Protein content of extracellular vesicles released by Naegleria fowleri trophozoites [1-443 of 886]

Naegleria fowleri is a free-living amoeba that causes primary amoebic meningoencephalitis, a rapidly fatal brain infection. Trophozoites of a reference strain, kept virulent by passage through mice, were incubated for a day in serum-free medium. The vesicles they released were collected from the supernatant by differential centrifugation, with a final spin at about 16,800 g. The proteins were digested and identified by label-free mass spectrometry.

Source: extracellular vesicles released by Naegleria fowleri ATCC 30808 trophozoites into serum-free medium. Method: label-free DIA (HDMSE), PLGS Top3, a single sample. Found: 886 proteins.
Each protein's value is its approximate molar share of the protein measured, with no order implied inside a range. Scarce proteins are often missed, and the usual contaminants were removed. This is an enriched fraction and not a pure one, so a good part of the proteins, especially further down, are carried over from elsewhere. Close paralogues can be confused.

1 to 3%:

| symbol | name |
| --- | --- |
| FDP41_006373 | Profilin |

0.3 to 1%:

| gene name | protein name |
| --- | --- |
| FDP41_000110 | Uncharacterized protein |
| FDP41_000254 | Carboxypeptidase |
| FDP41_000513 | Aminopeptidase |
| FDP41_000633 | Rho GDP-dissociation inhibitor |
| FDP41_000667 | RING-type domain-containing protein |
| FDP41_000751 | Vesicle-fusing ATPase |
| FDP41_001376 | TPR-like protein |
| FDP41_001553 | Penicillin amidase |
| FDP41_001731 | ZZ-type domain-containing protein |
| FDP41_002148 | Mammalian ependymin-related protein 1 |
| FDP41_002398 | SCP domain-containing protein |
| FDP41_002402 | Mammalian ependymin-related protein 1 |
| FDP41_002637 | Calponin-homology (CH) domain-containing protein |
| FDP41_002641 | Beta-lactamase-related domain-containing protein |
| FDP41_002881 | ADP-ribosylation factor-like protein 1 |
| FDP41_002989 | Peptidase S9 prolyl oligopeptidase catalytic domain-containing protein |
| FDP41_003084 | Prominin |
| FDP41_003239 | V-type proton ATPase subunit a |
| FDP41_003266 | Alpha-actinin |
| FDP41_003343 | CBS domain-containing protein |
| FDP41_003562 | Uncharacterized protein |
| FDP41_003775 | Uncharacterized protein |
| FDP41_003945 | Uncharacterized protein |
| FDP41_004495 | Peptidyl-prolyl cis-trans isomerase |
| FDP41_004664 | Uncharacterized protein |
| FDP41_004846 | Vitellogenin domain-containing protein |
| FDP41_005140 | Neutral ceramidase |
| FDP41_005207 | thioredoxin-dependent peroxiredoxin |
| FDP41_005412 | Cornichon |
| FDP41_005456 | EGF-like domain-containing protein |
| FDP41_005458 | 14-3-3 domain-containing protein |
| FDP41_005494 | ADF-H domain-containing protein |
| FDP41_005513 | Actin |
| FDP41_005636 | Autophagy-related protein 27 |
| FDP41_005953 | 4-hydroxyphenylpyruvate dioxygenase |
| FDP41_006165 | Uncharacterized protein |
| FDP41_006308 | ADF-H domain-containing protein |
| FDP41_006352 | VWFC domain-containing protein |
| FDP41_006389 | Tubby C-terminal domain-containing protein |
| FDP41_006619 | TATA-binding protein interacting (TIP20) domain-containing protein |
| FDP41_006814 | Coronin |
| FDP41_007079 | Peptidase M28 domain-containing protein |
| FDP41_007356 | Peptidase A1 domain-containing protein |
| FDP41_007456 | SHOCT domain-containing protein |
| FDP41_007502 | Uncharacterized protein |
| FDP41_007526 | Peptidase S33 tripeptidyl aminopeptidase-like C-terminal domain-containing protein |
| FDP41_007749 | Uncharacterized protein |
| FDP41_007856 | Uncharacterized protein |
| FDP41_007875 | Peptidase C1A papain C-terminal domain-containing protein |
| FDP41_007974 | Uncharacterized protein |
| FDP41_008135 | Glyceraldehyde-3-phosphate dehydrogenase |
| FDP41_008136 | fructose-bisphosphate aldolase |
| FDP41_008202 | Uncharacterized protein |
| FDP41_009103 | CN hydrolase domain-containing protein |
| FDP41_009208 | Rax2-like C-terminal domain-containing protein |
| FDP41_009224 | Rab GDP dissociation inhibitor |
| FDP41_009939 | IgGFc-binding protein N-terminal domain-containing protein |
| FDP41_010219 | Ras-like protein |
| FDP41_010404 | Dipeptidyl peptidase 1 |
| FDP41_010449 | Uncharacterized protein |
| FDP41_010455 | RGS domain-containing protein |
| FDP41_010465 | Uncharacterized protein |
| FDP41_010668 | Histidine kinase/HSP90-like ATPase domain-containing protein |
| FDP41_010729 | Elongation factor 1-alpha |
| FDP41_010810 | PNPLA domain-containing protein |
| FDP41_011262 | C2 domain-containing protein |
| FDP41_011517 | glutathione transferase |
| FDP41_011589 | Thioredoxin domain-containing protein |
| FDP41_011718 | SUN domain-containing protein |
| FDP41_011938 | Uncharacterized protein |
| FDP41_012122 | Cytosol aminopeptidase domain-containing protein |
| FDP41_012125 | Uncharacterized protein |
| FDP41_012148 | Uncharacterized protein |
| FDP41_012200 | DUF676 domain-containing protein |
| FDP41_012767 | Fungal lipase-like domain-containing protein |
| FDP41_012946 | Peptidase S49 domain-containing protein |
| FDP41_012986 | Uncharacterized protein |
| FDP41_013551 | Dickkopf N-terminal cysteine-rich domain-containing protein |
| FDP41_013594 | Vitellogenin domain-containing protein |
| FDP41_013617 | Fumarylacetoacetase-like C-terminal domain-containing protein |

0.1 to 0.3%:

| gene | description |
| --- | --- |
| FDP41_000035 | Uncharacterized protein |
| FDP41_000187 | non-specific serine/threonine protein kinase |
| FDP41_000202 | Ribosomal protein L30 ferredoxin-like fold domain-containing protein |
| FDP41_000209 | Uncharacterized protein |
| FDP41_000217 | methionine--tRNA ligase |
| FDP41_000326 | LMBR1-like conserved region-containing protein |
| FDP41_000353 | ALA-interacting subunit |
| FDP41_000407 | S5 DRBM domain-containing protein |
| FDP41_000480 | Rab-GAP TBC domain-containing protein |
| FDP41_000544 | Small ribosomal subunit protein eS1 |
| FDP41_000550 | AMP-dependent synthetase/ligase domain-containing protein |
| FDP41_000574 | Uncharacterized protein |
| FDP41_000604 | Calponin-homology (CH) domain-containing protein |
| FDP41_000644 | Uncharacterized protein |
| FDP41_000765 | Uncharacterized protein |
| FDP41_000825 | Uncharacterized protein |
| FDP41_000828 | Dickkopf N-terminal cysteine-rich domain-containing protein |
| FDP41_000838 | Uncharacterized protein |
| FDP41_000928 | Saposin B-type domain-containing protein |
| FDP41_000985 | Arp2/3 complex 34 kDa subunit |
| FDP41_001035 | Lipid-binding serum glycoprotein C-terminal domain-containing protein |
| FDP41_001043 | Carboxypeptidase |
| FDP41_001290 | Ribosomal protein |
| FDP41_001462 | UDP-N-acetylglucosamine--peptide N-acetylglucosaminyltransferase SPINDLY |
| FDP41_001513 | Uncharacterized protein |
| FDP41_001614 | Amidohydrolase-related domain-containing protein |
| FDP41_001645 | phosphopyruvate hydratase |
| FDP41_001660 | 40S ribosomal protein S18 |
| FDP41_001663 | ADP-ribosylation factor |
| FDP41_001697 | Dipeptidyl peptidase 1 |
| FDP41_001707 | Nucleoside diphosphate kinase |
| FDP41_001710 | Uncharacterized protein |
| FDP41_001753 | Uncharacterized protein |
| FDP41_001757 | Adenosylhomocysteinase |
| FDP41_001788 | Calponin-homology (CH) domain-containing protein |
| FDP41_001819 | Peptidase S9 prolyl oligopeptidase catalytic domain-containing protein |
| FDP41_001927 | TCTP domain-containing protein |
| FDP41_001955 | HMG box domain-containing protein |
| FDP41_001963 | AMP-dependent synthetase/ligase domain-containing protein |
| FDP41_002036 | Choline transporter-like protein |
| FDP41_002053 | 60S ribosomal protein L11 |
| FDP41_002093 | Pentapeptide repeat-containing protein |
| FDP41_002104 | SSD domain-containing protein |
| FDP41_002153 | 40S ribosomal protein S3 |
| FDP41_002296 | Carboxylic ester hydrolase |
| FDP41_002297 | Uncharacterized protein |
| FDP41_002380 | Uncharacterized protein |
| FDP41_002390 | alpha-glucosidase |
| FDP41_002413 | SHSP domain-containing protein |
| FDP41_002429 | 40S ribosomal protein S19 |
| FDP41_002546 | Peptidase S9 prolyl oligopeptidase catalytic domain-containing protein |
| FDP41_002593 | serine--tRNA ligase |
| FDP41_002625 | 60S ribosomal protein L3 |
| FDP41_002766 | Phospholipase B-like |
| FDP41_002832 | Uncharacterized protein |
| FDP41_002842 | AB hydrolase-1 domain-containing protein |
| FDP41_002874 | Uncharacterized protein |
| FDP41_002882 | Uncharacterized protein |
| FDP41_002916 | cathepsin X |
| FDP41_003008 | 60S ribosomal protein L13a |
| FDP41_003064 | Uncharacterized protein |
| FDP41_003131 | G-protein coupled receptors family 3 profile domain-containing protein |
| FDP41_003166 | Superoxide dismutase copper/zinc binding domain-containing protein |
| FDP41_003210 | Translation elongation factor EF1B beta/delta subunit guanine nucleotide exchange domain-containing protein |
| FDP41_003211 | Uncharacterized protein |
| FDP41_003253 | Non-specific serine/threonine protein kinase |
| FDP41_003345 | T-complex protein 1 subunit alpha |
| FDP41_003353 | Uncharacterized protein |
| FDP41_003402 | Transglycosylase SLT domain-containing protein |
| FDP41_003417 | Uncharacterized protein |
| FDP41_003579 | Mitochondrial cardiolipin hydrolase |
| FDP41_003710 | COP9 signalosome complex subunit 6 |
| FDP41_003816 | DUF4116 domain-containing protein |
| FDP41_003871 | Thioredoxin-like fold domain-containing protein |
| FDP41_003885 | NlpC/P60 domain-containing protein |
| FDP41_003899 | Uncharacterized protein |
| FDP41_003944 | GTP-binding nuclear protein |
| FDP41_003988 | Uncharacterized protein |
| FDP41_004042 | Endonuclease/exonuclease/phosphatase domain-containing protein |
| FDP41_004063 | Rab-GAP TBC domain-containing protein |
| FDP41_004179 | t-SNARE coiled-coil homology domain-containing protein |
| FDP41_004231 | Uncharacterized protein |
| FDP41_004276 | Saposin B-type domain-containing protein |
| FDP41_004284 | cytokinin dehydrogenase |
| FDP41_004338 | Uncharacterized protein |
| FDP41_004343 | Isocitrate dehydrogenase |
| FDP41_004501 | Uncharacterized protein |
| FDP41_004542 | S-adenosylmethionine synthase |
| FDP41_004563 | Malate dehydrogenase |
| FDP41_004779 | Uncharacterized protein |
| FDP41_004838 | HP domain-containing protein |
| FDP41_004875 | Uncharacterized protein |
| FDP41_005254 | Peptidase S9 prolyl oligopeptidase catalytic domain-containing protein |
| FDP41_005411 | NAD(P)-binding protein |
| FDP41_005427 | Mitochondrial processing peptidase beta subunit |
| FDP41_005470 | Uncharacterized protein |
| FDP41_005489 | Peptidase M16 N-terminal domain-containing protein |
| FDP41_005514 | Actin-related protein 2/3 complex subunit 4 |
| FDP41_005547 | Hemerythrin-like domain-containing protein |
| FDP41_005627 | Autophagy-related protein 27 |
| FDP41_005630 | Heat shock protein 70 |
| FDP41_005701 | Peptidase C1A papain C-terminal domain-containing protein |
| FDP41_005715 | Uncharacterized protein |
| FDP41_005809 | Uncharacterized protein |
| FDP41_005828 | Glycosyl hydrolases family 39 N-terminal catalytic domain-containing protein |
| FDP41_006012 | Lipid-binding serum glycoprotein C-terminal domain-containing protein |
| FDP41_006086 | Nucleosome assembly protein |
| FDP41_006112 | VWFD domain-containing protein |
| FDP41_006170 | V-type proton ATPase subunit |
| FDP41_006190 | Small ribosomal subunit protein uS2 |
| FDP41_006226 | Proteasome subunit alpha type |
| FDP41_006246 | Superoxide dismutase |
| FDP41_006259 | BRO1 domain-containing protein |
| FDP41_006262 | GPR180/TMEM145 transmembrane domain-containing protein |
| FDP41_006270 | Actin-related protein 2/3 complex subunit |
| FDP41_006462 | CYRIA/CYRIB Rac1 binding domain-containing protein |
| FDP41_006496 | Lysoplasmalogenase |
| FDP41_006514 | CYRIA/CYRIB Rac1 binding domain-containing protein |
| FDP41_006767 | Large ribosomal subunit protein uL18 C-terminal eukaryotes domain-containing protein |
| FDP41_006801 | Ubiquitin-like domain-containing protein |
| FDP41_006867 | folate gamma-glutamyl hydrolase |
| FDP41_007031 | Phospholipid scramblase |
| FDP41_007121 | 60S ribosomal protein L21 |
| FDP41_007165 | Uncharacterized protein |
| FDP41_007191 | Uncharacterized protein |
| FDP41_007688 | Large ribosomal subunit protein uL10-like insertion domain-containing protein |
| FDP41_007770 | Uncharacterized protein |
| FDP41_007773 | Histidine decarboxylase |
| FDP41_007780 | Aldehyde dehydrogenase |
| FDP41_008030 | Tyrosine-protein kinase ephrin type A/B receptor-like domain-containing protein |
| FDP41_008035 | Uncharacterized protein |
| FDP41_008053 | Uncharacterized protein |
| FDP41_008064 | VWFD domain-containing protein |
| FDP41_008115 | Uncharacterized protein |
| FDP41_008430 | Coiled-coil domain-containing protein 153 |
| FDP41_008500 | Uncharacterized protein |
| FDP41_008573 | Penicillin amidase |
| FDP41_008645 | Mitofilin |
| FDP41_008722 | Large ribosomal subunit protein uL2 C-terminal domain-containing protein |
| FDP41_008958 | Peptidase M24 domain-containing protein |
| FDP41_008987 | Alkaline phosphatase |
| FDP41_009014 | Niemann-Pick C1 N-terminal domain-containing protein |
| FDP41_009053 | H(+)-transporting two-sector ATPase |
| FDP41_009247 | 40S ribosomal protein S16 |
| FDP41_009285 | Adenylyl cyclase-associated protein |
| FDP41_009330 | Lysine--tRNA ligase |
| FDP41_009359 | Uncharacterized protein |
| FDP41_009370 | Uncharacterized protein |
| FDP41_009377 | Uncharacterized protein |
| FDP41_009379 | Cytochrome P450 |
| FDP41_009627 | Large ribosomal subunit protein eL22 |
| FDP41_009728 | Peptidase family M49 |
| FDP41_010094 | Uncharacterized protein |
| FDP41_010183 | Peptidase M60 domain-containing protein |
| FDP41_010317 | Phospholipase B-like |
| FDP41_010330 | Uncharacterized protein |
| FDP41_010375 | Ribosomal protein L19 |
| FDP41_010398 | Mannose-P-dolichol utilization defect 1 protein homolog |
| FDP41_010446 | Uncharacterized protein |
| FDP41_010615 | Carboxypeptidase Q |
| FDP41_010772 | Peptidase M16 N-terminal domain-containing protein |
| FDP41_010780 | Peptidase C1A papain C-terminal domain-containing protein |
| FDP41_010793 | Autophagy-related protein 27 |
| FDP41_010798 | Palmitoyl-protein thioesterase 1 |
| FDP41_010837 | BTB domain-containing protein |
| FDP41_010875 | V-SNARE coiled-coil homology domain-containing protein |
| FDP41_010892 | Phosphoglycerate kinase |
| FDP41_010960 | Calcium-regulated actin-bundling protein C-terminal domain-containing protein |
| FDP41_011026 | 60S ribosomal protein L6 |
| FDP41_011195 | Poly(3-hydroxybutyrate) depolymerase |
| FDP41_011200 | EF-hand domain-containing protein |
| FDP41_011224 | Plectin/eS10 N-terminal domain-containing protein |
| FDP41_011344 | Peptidase C1A papain C-terminal domain-containing protein |
| FDP41_011447 | Ras-related c3 botulinum toxin substrate 1 isoform x2 |
| FDP41_011538 | 40S ribosomal protein S4 |
| FDP41_011622 | Penicillin amidase |
| FDP41_011901 | Anaphase-promoting complex subunit 4-like WD40 domain-containing protein |
| FDP41_012009 | Uncharacterized protein |
| FDP41_012052 | Large ribosomal subunit protein uL4 C-terminal domain-containing protein |
| FDP41_012065 | Ribosomal protein L15 |
| FDP41_012212 | Uncharacterized protein |
| FDP41_012327 | RGS domain-containing protein |
| FDP41_012329 | TRASH domain-containing protein |
| FDP41_012394 | Triosephosphate isomerase |
| FDP41_012418 | GOLD domain-containing protein |
| FDP41_012555 | RGS domain-containing protein |
| FDP41_012594 | PPi-type phosphoenolpyruvate carboxykinase lobe 2 domain-containing protein |
| FDP41_012664 | EF-1-gamma C-terminal domain-containing protein |
| FDP41_012844 | 40S ribosomal protein S15a |
| FDP41_012855 | Tr-type G domain-containing protein |
| FDP41_012909 | Metaxin glutathione S-transferase domain-containing protein |
| FDP41_012910 | Proteasome assembly chaperone 1 |
| FDP41_013008 | Cytochrome b-c1 complex subunit 7 |
| FDP41_013034 | Beta-lactamase class A catalytic domain-containing protein |
| FDP41_013076 | Eukaryotic translation initiation factor 5A |
| FDP41_013190 | CYRIA/CYRIB Rac1 binding domain-containing protein |
| FDP41_013214 | Pherophorin domain-containing protein |
| FDP41_013268 | PB1 domain-containing protein |
| FDP41_013358 | Sphingomyelin phosphodiesterase C-terminal domain-containing protein |
| FDP41_013464 | Acid phosphatase |
| FDP41_013582 | Uncharacterized protein |
| FDP41_013785 | F-actin-capping protein subunit alpha |

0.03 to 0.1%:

| symbol | name |
| --- | --- |
| FDP41_000052 | Uncharacterized protein |
| FDP41_000099 | Nitronate monooxygenase domain-containing protein |
| FDP41_000243 | MPN domain-containing protein |
| FDP41_000661 | SHOCT domain-containing protein |
| FDP41_000734 | Phosphatidylinositol 3-kinase |
| FDP41_000768 | Uncharacterized protein |
| FDP41_000960 | Wntless-like transmembrane domain-containing protein |
| FDP41_000973 | Aconitate hydratase |
| FDP41_001077 | phosphoenolpyruvate carboxykinase (ATP) |
| FDP41_001136 | MD-2-related lipid-recognition domain-containing protein |
| FDP41_001142 | HP domain-containing protein |
| FDP41_001287 | Uncharacterized protein |
| FDP41_001386 | Proteasome alpha-type subunits domain-containing protein |
| FDP41_001519 | ABC transporter domain-containing protein |
| FDP41_001585 | Actin-related protein 2 |
| FDP41_001602 | F-actin-capping protein subunit beta |
| FDP41_001737 | Tryptophan synthase beta chain-like PALP domain-containing protein |
| FDP41_001871 | Uncharacterized protein |
| FDP41_002086 | non-specific serine/threonine protein kinase |
| FDP41_002161 | Cystatin domain-containing protein |
| FDP41_002241 | Uncharacterized protein |
| FDP41_002320 | 40S ribosomal protein S17 |
| FDP41_002341 | Large ribosomal subunit protein eL14 domain-containing protein |
| FDP41_002378 | Uncharacterized protein |
| FDP41_002492 | Alpha-2-macroglobulin domain-containing protein |
| FDP41_002587 | EF-hand domain-containing protein |
| FDP41_002638 | Mitochondrial carrier protein |
| FDP41_002698 | proline--tRNA ligase |
| FDP41_002758 | Protein disulfide-isomerase |
| FDP41_002845 | Aminopeptidase P N-terminal domain-containing protein |
| FDP41_002855 | Uncharacterized protein |
| FDP41_003013 | Uncharacterized protein |
| FDP41_003054 | KOW domain-containing protein |
| FDP41_003116 | Uncharacterized protein |
| FDP41_003147 | 40S ribosomal protein S15 |
| FDP41_003202 | V-type proton ATPase subunit E |
| FDP41_003241 | Ribosomal protein L35Ae |
| FDP41_003244 | PCI domain-containing protein |
| FDP41_003270 | Glutathione S-transferase |
| FDP41_003285 | MPN domain-containing protein |
| FDP41_003312 | Cation-transporting P-type ATPase N-terminal domain-containing protein |
| FDP41_003370 | Epoxide hydrolase N-terminal domain-containing protein |
| FDP41_003561 | G-protein coupled receptors family 1 profile domain-containing protein |
| FDP41_003687 | Peptidase A1 domain-containing protein |
| FDP41_003731 | aspartate--tRNA ligase |
| FDP41_003979 | TLC domain-containing protein |
| FDP41_004031 | 40S ribosomal protein S24 |
| FDP41_004083 | Large ribosomal subunit protein uL6 alpha-beta domain-containing protein |
| FDP41_004224 | Thioredoxin |
| FDP41_004228 | protein disulfide-isomerase |
| FDP41_004463 | COP9 signalosome complex subunit 3 |
| FDP41_004518 | Electron transfer flavoprotein-ubiquinone oxidoreductase |
| FDP41_004569 | Transmembrane 9 superfamily member |
| FDP41_004823 | Proteasome subunit beta |
| FDP41_004832 | Translocon-associated protein subunit beta |
| FDP41_004840 | TM2 domain-containing protein |
| FDP41_004842 | Carboxypeptidase |
| FDP41_004956 | Rho-GAP domain-containing protein |
| FDP41_005005 | Fowlerpain-2 |
| FDP41_005037 | Uncharacterized protein |
| FDP41_005192 | PCI domain-containing protein |
| FDP41_005292 | 3'-5' exonuclease domain-containing protein |
| FDP41_005389 | EF-hand domain-containing protein |
| FDP41_005392 | COP9 signalosome complex subunit 4 |
| FDP41_005441 | Saposin B-type domain-containing protein |
| FDP41_005457 | small monomeric GTPase |
| FDP41_005523 | Large ribosomal subunit protein uL15 |
| FDP41_005617 | Uncharacterized protein |
| FDP41_005852 | Proteasome subunit alpha type |
| FDP41_005860 | Prolyl endopeptidase |
| FDP41_005866 | Bee-milk protein |
| FDP41_006111 | Uncharacterized protein |
| FDP41_006157 | CBS domain-containing protein |
| FDP41_006204 | Uncharacterized protein |
| FDP41_006384 | Folate receptor-like domain-containing protein |
| FDP41_006430 | EF-hand domain-containing protein |
| FDP41_006504 | RGS domain-containing protein |
| FDP41_006533 | Uncharacterized protein |
| FDP41_006830 | ZZ-type domain-containing protein |
| FDP41_006893 | Uncharacterized protein |
| FDP41_006944 | Aspartate aminotransferase |
| FDP41_006945 | 60S ribosomal protein L13 |
| FDP41_007050 | Cystathionine gamma-lyase |
| FDP41_007243 | Uncharacterized protein |
| FDP41_007285 | Uncharacterized protein |
| FDP41_007391 | Cytochrome c domain-containing protein |
| FDP41_007442 | Fumarylacetoacetase-like C-terminal domain-containing protein |
| FDP41_007533 | 40S ribosomal protein S28 |
| FDP41_007915 | Proteasome subunit beta |
| FDP41_008223 | OPT superfamily oligopeptide transporter |
| FDP41_008237 | UBC core domain-containing protein |
| FDP41_008295 | Actin-related protein 3 |
| FDP41_008301 | Calcineurin-like phosphoesterase domain-containing protein |
| FDP41_008537 | homogentisate 1_2-dioxygenase |
| FDP41_008548 | UBC core domain-containing protein |
| FDP41_008577 | Ras-GAP domain-containing protein |
| FDP41_008694 | Prohibitin |
| FDP41_008793 | Amidase domain-containing protein |
| FDP41_008858 | Proteasome subunit alpha type |
| FDP41_008878 | glycine--tRNA ligase |
| FDP41_008905 | Mitogen-activated protein kinase |
| FDP41_008907 | Uncharacterized protein |
| FDP41_009040 | Ras-related protein Rab-14 |
| FDP41_009056 | Ras-GAP domain-containing protein |
| FDP41_009508 | Uncharacterized protein |
| FDP41_009525 | Peptidase C1A papain C-terminal domain-containing protein |
| FDP41_009618 | Actin-related protein 2/3 complex subunit 3 |
| FDP41_009635 | CBS domain-containing protein |
| FDP41_009666 | Pyruvate kinase |
| FDP41_009680 | Beta-amylase |
| FDP41_009956 | small monomeric GTPase |
| FDP41_009990 | Proteasome alpha-type subunits domain-containing protein |
| FDP41_010015 | Small ribosomal subunit protein uS15 N-terminal domain-containing protein |
| FDP41_010417 | NADP-dependent oxidoreductase domain-containing protein |
| FDP41_010495 | RNA helicase |
| FDP41_010526 | Charged multivesicular body protein 2a |
| FDP41_010648 | FH2 domain-containing protein |
| FDP41_010763 | Calpain catalytic domain-containing protein |
| FDP41_010972 | Uncharacterized protein |
| FDP41_011109 | PPM-type phosphatase domain-containing protein |
| FDP41_011161 | SAM-dependent methyltransferase Erg6/SMT-type domain-containing protein |
| FDP41_011163 | Uncharacterized protein |
| FDP41_011249 | Alpha-2-macroglobulin domain-containing protein |
| FDP41_011263 | AB hydrolase-1 domain-containing protein |
| FDP41_011324 | V-type proton ATPase subunit G |
| FDP41_011495 | valine--tRNA ligase |
| FDP41_011544 | Beta-hexosaminidase |
| FDP41_011562 | Ras-related protein Rab |
| FDP41_011660 | Thioredoxin-like fold domain-containing protein |
| FDP41_011686 | Attractin/MKLN-like beta-propeller domain-containing protein |
| FDP41_011750 | ADF-H domain-containing protein |
| FDP41_011757 | Uncharacterized protein |
| FDP41_011796 | Small ribosomal subunit protein uS17 N-terminal domain-containing protein |
| FDP41_011804 | Proteasome subunit alpha type |
| FDP41_011862 | FH2 domain-containing protein |
| FDP41_011969 | Non-specific serine/threonine protein kinase |
| FDP41_012046 | Uncharacterized protein |
| FDP41_012092 | Uncharacterized protein |
| FDP41_012112 | Rho-GAP domain-containing protein |
| FDP41_012140 | Uncharacterized protein |
| FDP41_012230 | Glutathione S-transferase |
| FDP41_012233 | 40S ribosomal protein S7 |
| FDP41_012273 | 40S ribosomal protein S14 |
| FDP41_012357 | 40S ribosomal protein S8 |
| FDP41_012440 | Uncharacterized protein |
| FDP41_012610 | 60S ribosomal protein L7a |
| FDP41_012611 | ACB domain-containing protein |
| FDP41_012678 | Peptidase M3A/M3B catalytic domain-containing protein |
| FDP41_012747 | 40S ribosomal protein S6 |
| FDP41_013045 | Adenylate cyclase-associated CAP N-terminal domain-containing protein |
| FDP41_013054 | Uncharacterized protein |
| FDP41_013099 | SAM domain-containing protein |
| FDP41_013246 | Phospholipid-transporting ATPase |
| FDP41_013297 | Dickkopf N-terminal cysteine-rich domain-containing protein |
| FDP41_013362 | Uncharacterized protein |
| FDP41_013379 | Acid phosphatase |
| FDP41_013498 | 60S ribosomal protein L18a |
| FDP41_013558 | Uncharacterized protein |
| FDP41_013614 | Vitellogenin domain-containing protein |
| FDP41_013658 | Prohibitin |

Actin-cytoskeleton proteins rank near the top, among them profilin, actin, coronin, alpha-actinin and an ADF-H (cofilin-type) protein, together with glycolytic enzymes such as fructose-bisphosphate aldolase and GAPDH. Alongside them sit many hydrolases: aspartic, serine, metallo- and papain-type peptidases, dipeptidyl peptidase 1, a carboxypeptidase, lipase-like proteins and a neutral ceramidase, which fits a role for the vesicles in degrading host material. The values are each protein's molar share of all proteins identified, not absolute amounts. The final spin is slower than the ultracentrifugation usually used for small vesicles, so the preparation favours larger vesicles and may carry some cell debris, and many of the top proteins are still uncharacterized.